## RPB3 (DNA-directed RNA polymerase II subunit RPB3) in Saccharomyces cerevisiae

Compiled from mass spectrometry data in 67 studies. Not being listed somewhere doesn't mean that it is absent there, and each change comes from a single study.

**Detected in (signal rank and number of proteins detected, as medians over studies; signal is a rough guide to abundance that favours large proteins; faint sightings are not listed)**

- cultured cells  no. 1300 of 3400 (58 studies, middle half 1000 to 1600)
- colonies  no. 1200 of 2500 (1 study)
- meiotic cells  no. 1300 of 2600 (1 study)

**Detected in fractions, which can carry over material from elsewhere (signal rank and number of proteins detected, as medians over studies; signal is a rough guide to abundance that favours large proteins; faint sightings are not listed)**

- cultured cells, nucleus  no. 520 of 3300 (1 study)
- cultured cells, chromatin  no. 810 of 4300 (2 studies, 480 to 1100)
- cultured cells, soluble fraction  no. 780 of 2700 (1 study)

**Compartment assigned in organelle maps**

- nucleus  yeast cells

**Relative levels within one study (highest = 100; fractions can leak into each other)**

- fractions of cultured cells: 100 kDa filter retentate 100, 50 kDa filter retentate 27
- fractions of cultured cells: cytosol 100, 1,000 g pellet 91, 3,000 g pellet 72, 6,000 g pellet 51, down to 12,000 g pellet 38

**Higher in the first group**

- 42 °C for 30 min vs 25 °C, Hsf1-depleted Msn2/4-deleted cells — Saccharomyces cerevisiae anchor-away strain cells — 2.2-fold (n=3)

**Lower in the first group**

- Zeocin vs untreated, in wild-type cells — chromatin fraction of alpha-factor G1-arrested Saccharomyces cerevisiae cells — 1.9-fold (n=3)

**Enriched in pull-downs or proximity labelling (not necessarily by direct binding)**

- GFP-Psf2 pull-down vs untagged control, S phase — anti-GFP pull-downs from Saccharomyces cerevisiae cells — 3.9-fold (n=3)
- GFP-Psf2 pull-down vs untagged control, hydroxyurea-arrested S phase — anti-GFP pull-downs from Saccharomyces cerevisiae cells — 5.2-fold (n=3)
- Mcm4-GFP pull-down vs untagged control, both untreated — GFP-trap pull-downs from Saccharomyces cerevisiae W303 cells — 2.6-fold (n=4)
- EWS::FLI1-expressing cells vs empty plasmid cells, anti-EWSR1 pull-down — anti-EWSR1 immunoprecipitates from Saccharomyces cerevisiae cells — 2.8-fold (n=3)

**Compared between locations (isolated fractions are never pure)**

- Elo3-isolated ER membranes vs whole cell lysate — Saccharomyces cerevisiae cells expressing Elo3 bait grown in SCD complete medium — 2.8-fold lower (n=3)
- Rtn1-isolated ER membranes vs whole cell lysate — Saccharomyces cerevisiae cells expressing Rtn1 bait grown in SCD complete medium — 2.5-fold lower (n=3)